**Integral membrane transport protein UST5r (Ust5r) in Rattus norvegicus**

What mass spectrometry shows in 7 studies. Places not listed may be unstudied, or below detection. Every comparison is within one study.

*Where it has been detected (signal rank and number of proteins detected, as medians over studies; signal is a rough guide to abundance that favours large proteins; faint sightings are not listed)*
  urine; no. 470 of 1900 (1 study)
  liver; no. 1300 of 4100 (5 studies, 540 to 3500)
  primary hepatocytes; no. 1400 of 2200 (1 study)
  kidney; no. 3600 of 7600 (2 studies, 2500 to 4800)

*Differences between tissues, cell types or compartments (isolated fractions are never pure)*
  brain vs liver [Rattus norvegicus]: quantified only in liver (n=3)
  kidney vs liver [Rattus norvegicus]: quantified only in liver (n=3)
  testis vs liver [Rattus norvegicus]: quantified only in liver (n=3)